FAF1 (FAS-associated factor 1) in Homo sapiens [Q9UNN5] (entries 1 to 238 of 715)

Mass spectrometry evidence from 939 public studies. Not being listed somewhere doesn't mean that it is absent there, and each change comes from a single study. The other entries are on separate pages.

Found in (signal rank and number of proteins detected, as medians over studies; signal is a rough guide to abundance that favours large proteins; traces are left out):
  left ventricle myocardium — no. 450 of 2800 (1 study)
  EGI-1 cells — no. 790 of 5800 (1 study)
  OCI-Ly1 cells — no. 950 of 7900 (1 study)
  NCI-H660 cells — no. 1000 of 9500 (1 study)
  T-ALL cells — no. 960 of 7500 (1 study)
  SK-MEL-147 cells — no. 1000 of 8000 (1 study)
  JJN-3 cells — no. 1100 of 8400 (1 study)
  SaOS-2 cells — no. 870 of 5400 (2 studies, 510 to 1200)
  BLM cells — no. 1100 of 7700 (1 study)
  MOLT-4 cells — no. 920 of 5600 (2 studies, 660 to 1200)
  cervical squamous cell carcinoma cells — no. 1000 of 6300 (1 study)
  1BR3-hTERT cells — no. 1100 of 7400 (1 study)
  HEK293A cells — no. 840 of 4400 (1 study)
  NALM-6 cells — no. 1200 of 8100 (1 study)
  RC-K8 cells — no. 1200 of 7800 (1 study)
  THP-1 macrophages (Homo sapiens with Vaccinia virus) — no. 1100 of 7200 (1 study)
  K562 cells — no. 1000 of 5900 (23 studies, middle half 760 to 1300)
  sperm — no. 790 of 3300 (8 studies, middle half 650 to 1200)
  MDA-MB-231-LM2 cells — no. 1000 of 5600 (1 study)
  mammary xenograft tumor (Homo sapiens with Mus musculus) — no. 1300 of 8100 (1 study)
  lymph node — no. 660 of 2000 (1 study)
  SNU-C5 cells (Homo sapiens with Escherichia coli) — no. 1400 of 9100 (1 study)
  osteosarcoma cells — no. 1300 of 7100 (1 study)
  SNU-C5 cells — no. 1400 of 8000 (1 study)
  SNU-423 cells — no. 1300 of 6600 (1 study)
  dermal microvascular endothelial cells — no. 1300 of 6700 (2 studies, 1200 to 1300)
  iPSC-derived midbrain progenitor cells — no. 1300 of 6700 (1 study)
  OVCAR-8 cells — no. 1200 of 6000 (3 studies, 190 to 1400)
  lymphoma cell lines — no. 1500 of 9100 (1 study)
  NCI-H1975 cells — no. 1400 of 7900 (1 study)
  1321N1 cells — no. 1600 of 11000 (1 study)
  MDA-MB-468 cells — no. 1200 of 6200 (4 studies, 650 to 1400)
  MNT-1 cells — no. 1200 of 5800 (2 studies, 920 to 1500)
  red blood cells — no. 470 of 840 (3 studies, 460 to 500)
  COR-L24 cells — no. 1500 of 8500 (1 study)
  NCI-H1568 cells — no. 1400 of 7200 (1 study)
  UM-UC-3 cells — no. 1100 of 4100 (2 studies, 780 to 1300)
  SUM159PT cells — no. 1200 of 5600 (5 studies, 1100 to 2300)
  HMC3 cells — no. 1500 of 8100 (2 studies, 1100 to 1900)
  H460 cells — no. 1300 of 6500 (1 study)
  SK-BR-3 cells — no. 1200 of 5600 (3 studies, 740 to 1900)
  SK-MEL-28 cells — no. 1800 of 11000 (1 study)
  giant cell tumor of bone cells — no. 1400 of 7000 (1 study)
  A-498 cells — no. 1500 of 7400 (1 study)
  JHOC-5 cells — no. 1400 of 6900 (2 studies, 1300 to 1500)
  PSN1 cells — no. 1600 of 8900 (1 study)
  MFM223 and MDA-MB-231 cells — no. 1400 of 6900 (1 study)
  MEG-01 cells — no. 1500 of 7300 (2 studies, 1400 to 1600)
  SCC13 cells — no. 1100 of 4400 (1 study)
  pancreatic cancer cells — no. 1400 of 7000 (2 studies, 310 to 2600)
  Merkel cell carcinoma xenograft tumor (Homo sapiens with Mus musculus) — no. 1800 of 11000 (1 study)
  fibroblasts (Homo sapiens with human cytomegalovirus) — no. 1400 of 6600 (1 study)
  testis — no. 1300 of 5700 (1 study)
  HEL92.1.7 cells — no. 1300 of 5800 (1 study)
  LP-1 cells — no. 1600 of 8100 (1 study)
  iPSC-derived neuronal cells — no. 1500 of 7600 (1 study)
  HMy2.C1R cells — no. 1600 of 7700 (1 study)
  Jurkat cells — no. 1400 of 5900 (18 studies, middle half 1100 to 1700)
  hESC-derived organoids — no. 1500 of 7200 (1 study)
  TEX cells — no. 1500 of 6800 (1 study)
  THP-1 cells — no. 1200 of 4600 (18 studies, middle half 990 to 1400)
  A375R cells — no. 1400 of 5600 (1 study)
  NCH82 cells — no. 930 of 2600 (1 study)
  A2780 cells — no. 1600 of 7300 (3 studies, 1500 to 2100)
  renal proximal tubular epithelial cells (Homo sapiens with BK polyomavirus) — no. 1600 of 7500 (1 study)
  WaGa cells (Homo sapiens with Merkel cell polyomavirus) — no. 1200 of 4200 (1 study)
  AC16 cells — no. 1500 of 6500 (2 studies, 1400 to 1600)
  HEK293 Flp-In cells — no. 1700 of 8400 (1 study)
  Flp-In T-REx 293 cells — no. 1700 of 8300 (1 study)
  glioma stem cells — no. 1600 of 7000 (3 studies, 1500 to 2300)
  OV81.2 cells — no. 1600 of 7200 (1 study)
  mammary epithelial and breast cancer cell lines — no. 1200 of 4300 (1 study)
  Flp-In 293 cells — no. 1600 of 7700 (1 study)
  LX-2 cells — no. 1600 of 7300 (2 studies, 1500 to 1700)
  renal proximal tubular epithelial cells — no. 1600 of 7500 (1 study)
  H441 cells — no. 1700 of 7700 (2 studies, 1400 to 1900)
  prostate cancer cells — no. 1700 of 8400 (2 studies, 1600 to 1800)
  KMS-34 cells — no. 1300 of 4700 (1 study)
  TT cells — no. 1700 of 8100 (1 study)
  293T cells (Homo sapiens with Severe acute respiratory syndrome coronavirus 2) — no. 1700 of 7600 (1 study)
  MD55A3 cells — no. 1700 of 7700 (1 study)
  A673 cells — no. 1500 of 5900 (2 studies, 1100 to 1900)
  BT-474 cells — no. 1500 of 5800 (4 studies, 1000 to 3300)
  Calu-3 cells (Homo sapiens with Severe acute respiratory syndrome coronavirus 2) — no. 1600 of 7400 (4 studies, 1300 to 2500)
  SW1463 cells — no. 1800 of 8600 (1 study)
  LS180 cells — no. 2000 of 11000 (1 study)
  U1 cells (Homo sapiens with Human immunodeficiency virus 1) — no. 1600 of 6400 (1 study)
  Huh1 cells — no. 1500 of 5900 (2 studies, 1100 to 1900)
  DAOY cells — no. 1500 of 5900 (2 studies, 1400 to 1600)
  293T cells — no. 1700 of 7600 (1 study)
  HL-60 cells — no. 1300 of 4600 (6 studies, 880 to 2500)
  pancreatic stellate cells — no. 1300 of 4200 (1 study)
  cancer-associated fibroblasts — no. 1600 of 6700 (2 studies, 1200 to 2000)
  A549 cells (Homo sapiens with Simian adenovirus Y25 with Severe acute respiratory syndrome coronavirus 2) — no. 1600 of 6400 (1 study)
  LS1034 cells — no. 1800 of 7900 (1 study)
  cancer cell lines — no. 1700 of 6900 (2 studies, 750 to 2600)
  SK-N-BE(2) cells — no. 1600 of 6600 (2 studies, 1400 to 1800)
  Burkitt lymphoma tumor — no. 1400 of 4900 (1 study)
  skin tumor — no. 1600 of 6500 (1 study)
  MOLM-13 cells — no. 1400 of 4800 (4 studies, 790 to 2500)
  A431 cells — no. 1800 of 7900 (3 studies, 1100 to 2200)
  THP-1 cells (Homo sapiens with Semliki Forest virus) — no. 1400 of 4900 (1 study)
  PeTa cells — no. 1200 of 3700 (1 study)
  LPS141 cells — no. 1600 of 6600 (1 study)
  fibroblasts (Homo sapiens with Murine respirovirus) — no. 1700 of 7300 (1 study)
  Ramos cells — no. 1500 of 5500 (4 studies, 1300 to 1600)
  aortic smooth muscle cells — no. 1500 of 5300 (1 study)
  GAMG cells — no. 1700 of 7000 (2 studies, 1500 to 1900)
  OECM-1 cells — no. 1700 of 6700 (1 study)
  Hep3B2.1-7 cells — no. 1700 of 6600 (1 study)
  UT-7 cells — no. 1600 of 5900 (1 study)
  HUVEC-CS cells — no. 1600 of 5900 (1 study)
  skeletal muscle — no. 1400 of 4700 (3 studies, 170 to 2100)
  SW480 and SW620 cells — no. 1300 of 3700 (1 study)
  NT2-D1 cells — no. 1500 of 4800 (1 study)
  Purkinje cells — no. 1200 of 3400 (1 study)
  HFFF-TERT fibroblasts — no. 1800 of 6900 (2 studies, 1700 to 1800)
  Ewing sarcoma xenograft tumors (Homo sapiens with Mus musculus) — no. 1600 of 5600 (1 study)
  prefrontal cortex — no. 2000 of 8500 (1 study)
  heart left ventricle — no. 1600 of 5500 (3 studies, 1300 to 2800)
  143B cells — no. 1500 of 4500 (1 study)
  Mono-Mac-6 cells — no. 1700 of 6000 (1 study)
  THP-1 macrophages — no. 1500 of 4800 (8 studies, middle half 1300 to 1900)
  mesangial cells — no. 1800 of 6800 (1 study)
  Panc-1 cells — no. 1700 of 6200 (6 studies, 1200 to 1900)
  SW620 cells — no. 1800 of 6700 (4 studies, 470 to 1900)
  Ewing sarcoma cells — no. 1900 of 7300 (1 study)
  HFFF-TERT fibroblasts (Homo sapiens with Vaccinia virus) — no. 1800 of 6900 (2 studies, 1800 to 1900)
  HEK293T cells — no. 1600 of 5500 (41 studies, middle half 1300 to 2100)
  HEK293 cells — no. 1700 of 6000 (47 studies, middle half 1400 to 1900)
  A375 cells — no. 1700 of 6000 (13 studies, middle half 1200 to 1800)
  OCI cells — no. 1200 of 2900 (1 study)
  neuroblastoma cells — no. 1400 of 3800 (1 study)
  KBM-7 cells — no. 1900 of 7500 (1 study)
  CHME3 cells — no. 1400 of 3800 (1 study)
  MKL-1 cells (Homo sapiens with Merkel cell polyomavirus) — no. 1400 of 3900 (1 study)
  cultured breast cell line — no. 1900 of 6900 (1 study)
  NCI-H929 cells — no. 2100 of 8500 (1 study)
  iPSC-derived neural cells — no. 2100 of 8300 (1 study)
  U937 cells — no. 1700 of 5400 (6 studies, 790 to 1900)
  tumor pericytes — no. 1700 of 5600 (1 study)
  skull bone marrow — no. 1500 of 4300 (1 study)
  T24 cells — no. 1700 of 5700 (3 studies, 870 to 1900)
  bone marrow stromal stem cells — no. 1400 of 3700 (1 study)
  ME-1 cells — no. 1700 of 5800 (1 study)
  H1299 cells — no. 2000 of 7300 (3 studies, 1300 to 2400)
  LNCaP cells — no. 1800 of 6100 (6 studies, 1300 to 3300)
  SH-SY5Y cells — no. 2000 of 7500 (13 studies, middle half 1800 to 2400)
  skin-derived mast cells — no. 1500 of 4100 (1 study)
  BT-549 cells — no. 1800 of 5900 (4 studies, 730 to 2300)
  ML-2 cells — no. 1800 of 5800 (1 study)
  T47D cells — no. 1700 of 5600 (5 studies, 940 to 2600)
  PLB-985 cells — no. 1800 of 5900 (1 study)
  hTERT RPE-1 cells — no. 2000 of 7100 (3 studies, 1500 to 2100)
  Expi293F cells — no. 1400 of 3400 (1 study)
  reticulocytes — no. 800 of 1200 (1 study)
  SK-N-BE(2) cells (Homo sapiens with Human alphaherpesvirus 3) — no. 1800 of 5600 (1 study)
  WM239A cells — no. 2000 of 7200 (1 study)
  acute myeloid leukemia cells — no. 1500 of 4300 (1 study)
  Kasumi-1 cells — no. 1600 of 4500 (3 studies, 1100 to 2300)
  HAP1 cells — no. 2000 of 7100 (11 studies, middle half 1600 to 2100)
  prostate cancer organoids — no. 2000 of 7100 (1 study)
  P12-ICHIKAWA cells — no. 1400 of 3300 (1 study)
  MCF7 and T47D cells — no. 2000 of 7400 (1 study)
  C1R cells — no. 1100 of 2200 (1 study)
  soleus muscle — no. 1400 of 3600 (1 study)
  BJ-5ta cells — no. 1900 of 6400 (1 study)
  SET-2 cells — no. 1800 of 5900 (1 study)
  KARPAS-45 cells — no. 1400 of 3400 (1 study)
  iPSC-derived cortical neurons — no. 1800 of 5500 (2 studies, 1600 to 2000)
  22Rv1 cells — no. 1700 of 5100 (9 studies, middle half 1600 to 2200)
  cultured cancer cells — no. 2200 of 8300 (1 study)
  SUP-T1 cells — no. 1400 of 3100 (1 study)
  MIA PaCa-2 cells — no. 1900 of 6100 (9 studies, middle half 1800 to 2400)
  urothelial cells — no. 2100 of 7500 (1 study)
  trophectoderm-like cells — no. 2300 of 8600 (1 study)
  iPSC-derived cardioids — no. 1600 of 4600 (1 study)
  MEL202 R625G-DEG cells — no. 2200 of 7900 (1 study)
  U2OS cells — no. 1800 of 5400 (17 studies, middle half 1400 to 1900)
  ovarian clear cell carcinoma cells — no. 1900 of 6100 (1 study)
  A549-hACE2 cells (Homo sapiens with Severe acute respiratory syndrome coronavirus 2) — no. 2000 of 6700 (1 study)
  imBMEP-A cells — no. 1500 of 3500 (1 study)
  bone marrow reticulocytes — no. 1000 of 1700 (1 study)
  MO3.13 cells — no. 1200 of 2400 (2 studies, 1000 to 1400)
  Hs 578T cells — no. 1900 of 5600 (2 studies, 730 to 3000)
  urothelial cells (Homo sapiens with BK polyomavirus) — no. 2200 of 7500 (1 study)
  A549-hACE2 cells — no. 2000 of 6700 (1 study)
  kidney tubular epithelial cells — no. 2400 of 9200 (1 study)
  medulloblastoma tumor — no. 2300 of 8300 (1 study)
  PL-21 cells — no. 1900 of 5700 (1 study)
  HT-29 cells — no. 2200 of 7500 (5 studies, 1200 to 2800)
  EA.hy926 cells — no. 2200 of 7900 (2 studies, 2000 to 2400)
  luminal progenitor cells — no. 1900 of 5800 (1 study)
  EOL-1 cells — no. 1900 of 5900 (1 study)
  SiHa cells (Homo sapiens with Human papillomavirus type 16) — no. 1600 of 3900 (1 study)
  A549-ACE2 cells (Homo sapiens with Severe acute respiratory syndrome coronavirus 2) — no. 1800 of 5200 (3 studies, 1800 to 2300)
  Panc 10.05 cells — no. 1900 of 5500 (1 study)
  MelJuSo cells — no. 1800 of 5000 (2 studies, 1700 to 1900)
  neural stem cells — no. 2300 of 8400 (2 studies, 1400 to 3200)
  ES-2 cells — no. 1800 of 4800 (1 study)
  RS4;11 cells — no. 1900 of 5800 (1 study)
  white matter — no. 1800 of 5200 (2 studies, 1800 to 1900)
  PNT1A cells — no. 1900 of 5300 (1 study)
  low-grade serous ovarian cancer cells — no. 1500 of 3400 (1 study)
  HT-1080 cells — no. 1800 of 5000 (5 studies, 1200 to 2600)
  induced neurons — no. 2000 of 5900 (5 studies, 1600 to 2200)
  NCI-H292 cells — no. 2000 of 6000 (1 study)
  KG-1a cells — no. 2000 of 6000 (1 study)
  LN-18 cells — no. 1200 of 2300 (1 study)
  BT-20 cells — no. 2000 of 6000 (2 studies, 1900 to 2200)
  HaCaT cells (Homo sapiens with Human alphaherpesvirus 1) — no. 2000 of 5800 (1 study)
  MM6 cells — no. 2000 of 5900 (1 study)
  AsPC-1 cells — no. 1900 of 5300 (2 studies, 1500 to 2300)
  LNCaP AI cells — no. 2200 of 6700 (1 study)
  OVSAHO cells — no. 1900 of 5000 (1 study)
  colorectal cancer organoids — no. 2100 of 6300 (2 studies, 1200 to 3000)
  thyroid — no. 1200 of 1900 (1 study)
  glioblastoma stem cells — no. 1500 of 3400 (1 study)
  vertebra — no. 2000 of 5700 (1 study)
  pancreatic neuroendocrine neoplasm — no. 2200 of 7000 (1 study)
  ABC-1 cells — no. 1500 of 3300 (1 study)
  jejunal enteroids — no. 2200 of 6700 (1 study)
  medulloblastoma — no. 2300 of 7700 (2 studies, 2200 to 2400)
  peripheral blood mononuclear cells — no. 2100 of 6100 (4 studies, 1700 to 2500)
  SK-MEL-2 cells — no. 2200 of 6600 (1 study)
  MDA-MB-231 cells — no. 1900 of 4900 (30 studies, middle half 1600 to 2100)
  HaCaT cells — no. 2200 of 7100 (4 studies, 2100 to 2800)
  GSC456 glioblastoma stem cells — no. 2200 of 7000 (1 study)
  LM2 cells — no. 2300 of 7400 (1 study)
  fibroblasts — no. 2200 of 6800 (5 studies, 1700 to 3100)
  K029A cells — no. 2200 of 6600 (1 study)
  A549-ACE2 cells — no. 1900 of 5100 (3 studies, 1800 to 2000)
  blood platelets — no. 1600 of 3700 (2 studies, 1100 to 2100)
  iPSC-derived retinal pigment epithelium — no. 2300 of 7600 (1 study)
  osteoblasts — no. 2300 of 7100 (1 study)
  AC16 cells (Homo sapiens with Severe acute respiratory syndrome coronavirus 2) — no. 1800 of 4400 (1 study)
  HD-MB03 cells — no. 1800 of 4300 (2 studies, 1600 to 1900)
  PEER cells — no. 1600 of 3400 (1 study)